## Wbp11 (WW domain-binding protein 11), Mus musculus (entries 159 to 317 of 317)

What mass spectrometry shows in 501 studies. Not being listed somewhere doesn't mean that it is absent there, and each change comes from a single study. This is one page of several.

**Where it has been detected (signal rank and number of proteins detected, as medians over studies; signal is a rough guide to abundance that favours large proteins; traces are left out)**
sublingual gland [no. 1900 of 3900 (1 study)]
pancreatic epithelial cells [no. 2200 of 5400 (1 study)]
heart left ventricle [no. 2200 of 5100 (1 study)]
Y1 cells [no. 1800 of 3400 (1 study)]
MEF cells [no. 2200 of 5100 (1 study)]
T-cell blasts [no. 2000 of 4100 (1 study)]
cultured microglia [no. 2600 of 7000 (1 study)]
glomerular endothelial cells [no. 2000 of 4000 (1 study)]
osteoclasts [no. 1800 of 3400 (1 study)]
cerebral cortex [no. 2600 of 6800 (7 studies, 840 to 4700)]
intestinal crypts [no. 2000 of 3800 (2 studies, 1700 to 2200)]
dorsal root ganglion [no. 2900 of 7900 (3 studies, 2800 to 3000)]
spinal cord stem cell cultures [no. 2300 of 4900 (1 study)]
frontal cortex [no. 2400 of 5400 (2 studies, 2200 to 2600)]
MPC3 cells [no. 1700 of 2500 (1 study)]
forepaw [no. 1900 of 3500 (1 study)]
striatum [no. 2500 of 5700 (7 studies, 2100 to 4800)]
Pfa1 embryonic fibroblasts [no. 1800 of 2800 (1 study)]
NCU10K cells [no. 2000 of 3600 (1 study)]
peritoneal macrophages [no. 2800 of 6800 (1 study)]
lung [no. 2600 of 6000 (14 studies, middle half 2300 to 3200)]
lung neutrophils [no. 2100 of 4000 (2 studies, 1700 to 2600)]
BV-2 cells [no. 2700 of 6200 (3 studies, 2100 to 3000)]
3T3-L1 adipocytes [no. 1900 of 3000 (1 study)]
paw skin [no. 2800 of 6900 (2 studies, 2700 to 3000)]
bone marrow [no. 3000 of 7600 (2 studies, 2200 to 3800)]
pancreatic islets [no. 2900 of 7200 (4 studies, 2600 to 3400)]
diaphragm [no. 2700 of 6100 (1 study)]
large intestine [no. 3000 of 7300 (1 study)]
C2C12 cells [no. 2700 of 6100 (2 studies, 2200 to 3200)]
brain [no. 2700 of 6000 (23 studies, middle half 2400 to 3400)]
kidney [no. 2800 of 6300 (10 studies, middle half 2600 to 3500)]
gonadal white adipocytes [no. 3100 of 7600 (1 study)]
Paneth cells [no. 2400 of 4600 (1 study)]
blood basophils [no. 2200 of 3700 (1 study)]
Paneth cells (Mus musculus with Salmonella enterica) [no. 2400 of 4600 (1 study)]
back skin [no. 2100 of 3600 (1 study)]
iKras PDAC cells [no. 2600 of 5100 (1 study)]
GT1-7 cells [no. 2200 of 3700 (1 study)]
mesangial cells [no. 2100 of 3500 (1 study)]
hippocampus [no. 2700 of 5500 (17 studies, middle half 2500 to 3700)]
midbrain [no. 2600 of 5100 (1 study)]
cortical thymic epithelial cells [no. 2000 of 2900 (1 study)]
liver [no. 2800 of 5700 (44 studies, middle half 2100 to 3300)]
hippocampal CA pyramidal cell layer [no. 2300 of 3800 (1 study)]
calvaria [no. 2500 of 4600 (1 study)]
bone marrow-derived dendritic cells [no. 2100 of 3200 (1 study)]
pancreas [no. 3200 of 7400 (2 studies, 2100 to 4400)]
alveolar type 2 cells [no. 2300 of 3700 (1 study)]
γδT17 cells [no. 3000 of 6100 (1 study)]
late 2-cell embryo [no. 2800 of 5200 (2 studies, 2400 to 3100)]
submandibular gland [no. 2400 of 3900 (1 study)]
muscle-tendon junction [no. 2300 of 3400 (1 study)]
liver endothelial cells [no. 2500 of 4100 (1 study)]
preosteoclasts [no. 3000 of 5600 (1 study)]
stomach [no. 3500 of 7700 (3 studies, 2600 to 4300)]
thalamus [no. 3800 of 8800 (1 study)]
late 1-cell embryo [no. 2900 of 5200 (2 studies, 2800 to 3000)]
epididymal white adipose tissue [no. 3000 of 5500 (2 studies, 2800 to 3300)]
MIN6 cells [no. 3100 of 5600 (2 studies, 1900 to 4200)]
C2C12 myotubes [no. 3000 of 5300 (2 studies, 2300 to 3700)]
heart [no. 2900 of 4900 (7 studies, 1300 to 3900)]
splenic red pulp macrophages [no. 3300 of 6400 (1 study)]
prefrontal cortex [no. 3100 of 5600 (4 studies, 2100 to 3100)]
gastric epithelial cells [no. 2700 of 4400 (1 study)]
reprogrammed hepatocytes [no. 2600 of 3800 (1 study)]
small intestine epithelium [no. 2700 of 4200 (2 studies, 2400 to 3100)]
MII oocytes [no. 3000 of 5200 (2 studies, 2900 to 3200)]
hippocampal neurons [no. 3600 of 7300 (2 studies, 3400 to 3800)]
cortical cultures (Mus musculus with Human alphaherpesvirus 1) [no. 2700 of 4100 (1 study)]
subcutaneous white adipose tissue [no. 3400 of 6100 (3 studies, 3000 to 5300)]
visceral adipose tissue [no. 3500 of 6300 (2 studies, 2400 to 4700)]
gonadal adipose tissue [no. 3600 of 6400 (1 study)]
soleus muscle [no. 3100 of 4800 (1 study)]
thoracic aorta [no. 4000 of 7900 (1 study)]
small intestine [no. 3500 of 6000 (2 studies, 2500 to 4500)]
kidney tubules [no. 3600 of 6100 (2 studies, 2900 to 4200)]
subcutaneous adipose tissue [no. 3600 of 6200 (2 studies, 2600 to 4700)]
brown adipose tissue [no. 3800 of 6000 (5 studies, 2700 to 4200)]
sciatic nerve [no. 4200 of 7100 (2 studies, 3800 to 4600)]
hypothalamus [no. 4300 of 6700 (4 studies, 3300 to 4800)]
NSC-34 cells [no. 4300 of 6300 (1 study)]

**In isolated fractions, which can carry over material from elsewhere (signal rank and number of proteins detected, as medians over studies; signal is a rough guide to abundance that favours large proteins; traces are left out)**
embryonic stem cells, acid-extracted histones [no. 180 of 1200 (1 study)]
leptotene/zygotene spermatocytes, chromatin [no. 220 of 1700 (1 study)]
embryonic stem cells, nucleus [no. 400 of 4900 (2 studies, 250 to 550)]
pluripotent stem cells, chromatin [no. 430 of 5600 (1 study)]
pachytene/diplotene/diakinesis spermatocytes, chromatin [no. 270 of 2000 (1 study)]
brain, nucleus [no. 340 of 3100 (1 study)]
forebrain excitatory neurons, nucleus [no. 290 of 2100 (1 study)]
early differentiated embryonic stem cells, chromatin [no. 400 of 4200 (1 study)]
liver, pericentric heterochromatin [no. 310 of 2100 (1 study)]
liver, nucleus [no. 370 of 2800 (1 study)]
embryonic stem cells, chromatin [no. 420 of 3400 (6 studies, 180 to 1200)]
brain, pericentric heterochromatin [no. 400 of 2800 (1 study)]
liver, nuclear extract [no. 660 of 6500 (1 study)]
epiblast stem cells, chromatin [no. 540 of 4000 (1 study)]
kidney, nuclear extract [no. 780 of 7200 (1 study)]
embryonic stem cells, nuclear extract [no. 620 of 3200 (2 studies, 550 to 690)]
C2C12 cells, nucleus [no. 1000 of 5800 (1 study)]
lung, nuclear extract [no. 1500 of 7400 (1 study)]
MH-S cells, extracellular vesicles [no. 1200 of 4300 (1 study)]
bone marrow, membranes [no. 2000 of 8500 (1 study)]
bone marrow, cytoplasm [no. 2100 of 7300 (1 study)]
brain microvessels, microvascular fragments [no. 2700 of 9100 (1 study)]

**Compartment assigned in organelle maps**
nucleus, non-chromatin [E14TG2a cells]
nucleus [liver]

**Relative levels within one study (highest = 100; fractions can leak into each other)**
kidney 100, liver 70, brain 54
thymus 100, spleen 88, kidney 12
blastocyst 100, morula 47, 8-cell embryo 36, late 2-cell embryo 30, down to MII oocytes 19
microglia 100, cultured microglia 27, BV-2 cells 23
liver 100, kidney 98, small intestine 95, large intestine 81, down to heart 47
paw skin 100, dorsal root ganglion 92, dorsal spinal cord 59, sciatic nerve 33
fractions of neural stem cells: nucleus 100, whole 30, cytosol 14
cerebellum 100, olfactory bulb 45, septum 35, striatum 32, down to frontal cortex 30

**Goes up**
wild-type Citrobacter rodentium infection vs uninfected [intestinal epithelial cells isolated from the colon of mice]: 1.9× (n=2)
4F mini-oocytes (day 21) vs in vivo fully grown oocytes [oocyte-like cells (mini-oocytes) induced in culture from mouse embryonic stem cells vs fully grown oocytes collected from ovaries of mice]: 5.5× (n=3)
8F mini-oocytes (day 21) vs in vivo fully grown oocytes [oocyte-like cells (mini-oocytes) induced in culture from mouse embryonic stem cells vs fully grown oocytes collected from ovaries of mice]: 3.6× (n=3)

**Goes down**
NMDA-induced chemical LTD vs untreated [primary cortical neurons cultured from E16.5 C57BL/6 mouse embryos]: 1.4× (n=4)
day 4 neutrophils vs day 0 progenitors, control cells [neutrophils differentiated from mouse Hoxb8 cells for 4 days vs mouse Hoxb8 cell-derived progenitors, before differentiation]: 2× (n=3)
4 weeks vs 1 week of age [kidney of C57BL/6J mice]: 1.9× (n=10)
alectinib vs DMSO [mouse lung tumor-derived cells expressing Eml4-Alk variant 1]: 2.5× (n=4)
brigatinib vs DMSO [mouse lung tumor-derived cells expressing Eml4-Alk variant 1]: 2.7× (n=4)
lorlatinib vs DMSO [mouse lung tumor-derived cells expressing Eml4-Alk variant 1]: 2.1× (n=4)
Cln3Δex7/8 homozygous vs control, at 12 months of age [acutely isolated (CD11b MACS) microglia from mice]: 1.6× (n=4)
postnatal day 5 vs day 2 [oocytes isolated from mouse ovaries]: 1.6× (n=6)
postnatal day 15 vs day 10 [oocytes isolated from mouse ovaries]: 2.2× (n=6)
beta-cell Vps41 knockout vs floxed control [pancreatic islets of female mice]: 1.5× (n=3)
24 h 2D culture of primary hepatocytes vs whole liver [primary hepatocytes isolated from liver of adult male C57BL/6NTac mice and 2D-cultured vs liver of adult male C57BL/6NTac mice]: 2.2× (n=8)

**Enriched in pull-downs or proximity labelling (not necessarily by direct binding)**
EdU pulse vs DMSO control, harvested immediately [streptavidin pull-downs of EdU-labelled DNA-bound proteins from murine polyomavirus-infected C57 mouse embryonic fibroblasts]: 5.8× (n=5)
FLAG-Eif4a2 isoform 1 pull-down vs empty FLAG vector [anti-FLAG pull-downs from Eif4a2-knockout mouse embryonic stem cells]: 4.2× (n=3)
anti-α5 IP vs anti-Gria2/3 control IP [immunoprecipitates from mouse hippocampus extract]: 23× (n=4)
MCM2-TurboID pull-down vs control [streptavidin pull-downs of biotinylated proteins from S-phase synchronized mouse NIH3T3 cells]: quantified only in MCM2 (n=2)
POLE3-TurboID pull-down vs control [streptavidin pull-downs of biotinylated proteins from S-phase synchronized mouse NIH3T3 cells]: quantified only in POLE3 (n=2)

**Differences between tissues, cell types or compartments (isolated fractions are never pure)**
isolated brain endothelial cells vs full brain tissue [Mus musculus]: 1.9× higher (n=4)
cerebellum vs frontal cortex [Mus musculus]: 3× higher (n=8)
dorsal spinal cord vs dorsal root ganglia [Mus musculus]: 1.5× lower (n=6)
nuclear extract vs cytosolic fraction [fractions of E14 mouse embryonic stem cells]: 4.6× higher (n=2)
kidney vs brain [Mus musculus]: 1.8× higher (n=2)
lung vs liver, ZT7 [Mus musculus nuclear extract]: 4× lower (n=3)
nucleus vs whole cell input [mouse neural stem cells]: 3.3× higher (n=4)
nucleus vs cytosol [mouse neural stem cells]: 7.2× higher (n=4)
outer nuclear layer vs photoreceptor segments, in control mice [Mus musculus]: 17× higher (n=6)
exosomes vs parental cell lysate [Mus musculus T-cell blasts]: quantified only in CD8 T cells (n=3)

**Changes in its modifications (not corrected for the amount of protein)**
S237 phosphorylation (Q923D5): chronic insulin vs untreated, both insulin-stimulated [mouse 3T3-L1 adipocytes differentiated in culture]: 1.6× higher (n=4)
S237 phosphorylation (Q923D5): day 3 vs day 1 after plating, Erk1 R84H [mouse NIH3T3 cell clones stably expressing human Erk1]: 2.7× lower (n=3)
S237 phosphorylation (Q923D5): BVD-523 vs no inhibitor, wild-type Erk1, day 3 [mouse NIH3T3 cell clones stably expressing human Erk1]: 2.4× lower (n=3)
S283 phosphorylation (Q923D5): BVD-523 vs no inhibitor, wild-type Erk1, day 3 [mouse NIH3T3 cell clones stably expressing human Erk1]: 6.7× higher (n=3)
S283 phosphorylation (Q923D5): BVD-523 vs no inhibitor, Erk1 R84S, day 3 [mouse NIH3T3 cell clones stably expressing human Erk1]: 3× higher (n=3)
S600 phosphorylation (Q923D5): insulin (100 nM, 10 min) vs no insulin, in control cells [mouse 3T3-L1 adipocytes differentiated in culture]: 9.2× higher (n=6)
S600 phosphorylation (Q923D5): insulin (100 nM, 10 min) vs no insulin, in dexamethasone-treated cells [mouse 3T3-L1 adipocytes differentiated in culture]: 10× higher (n=4)
S600 phosphorylation (Q923D5): insulin (100 nM, 10 min) vs no insulin, in TNF-treated cells [mouse 3T3-L1 adipocytes differentiated in culture]: 5.6× higher (n=4)
S600 phosphorylation (Q923D5): insulin (100 nM, 10 min) vs no insulin, in MPQ-treated cells [mouse 3T3-L1 adipocytes differentiated in culture]: 12× higher (n=4); this study has 3 more such comparisons
S600 phosphorylation (Q923D5): JAK2 V617F vs wild-type JAK2, both untreated [mouse Ba/F3 pro-B cells expressing JAK2]: quantified only in V617F untreated (n=4)
S600 phosphorylation (Q923D5): Ybx1 shRNA knockdown vs non-targeting shRNA [mouse Ba/F3 pro-B cells expressing JAK2 V617F]: quantified only in shNT control (n=4)
S600 phosphorylation (Q923D5): quizartinib (1.5 h) vs untreated [mouse Ba/F3 cells expressing FLT3-ITD with the insertion in the juxtamembrane domain]: 3.6× lower (n=4)
S600 phosphorylation (Q923D5): quizartinib (24 h) vs untreated [mouse Ba/F3 cells expressing FLT3-ITD with the insertion in the juxtamembrane domain]: 2.1× lower (n=4)
S600 phosphorylation (Q923D5): quizartinib (1.5 h) vs untreated [mouse Ba/F3 cells expressing FLT3-ITD with the insertion in the tyrosine kinase domain]: 3× lower (n=4)
S600 phosphorylation (Q923D5): 32 °C vs 37 °C, both in 350 mOsm/l medium [quiescent primary lung fibroblasts from mice, grown to confluence in culture]: 1.7× lower (n=2)
T328 phosphorylation (Q923D5): HBSS starvation (1 h) vs fed DMEM, in ULK1-re-expressing cells [ULK1/ULK2 double knockout mouse embryonic fibroblasts]: 1.6× lower (n=5)